**MCCC2 (methylcrotonoyl-CoA carboxylase), Felis catus**

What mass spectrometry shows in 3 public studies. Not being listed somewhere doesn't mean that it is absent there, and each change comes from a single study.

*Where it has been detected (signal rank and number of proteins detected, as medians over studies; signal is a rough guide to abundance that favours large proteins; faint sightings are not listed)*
• renal cortex: #330 of 2600 (1 study)
• renal medulla: #390 of 2400 (1 study)
• heart: #310 of 530 (1 study)
• oocytes: #1600 of 3200 (1 study)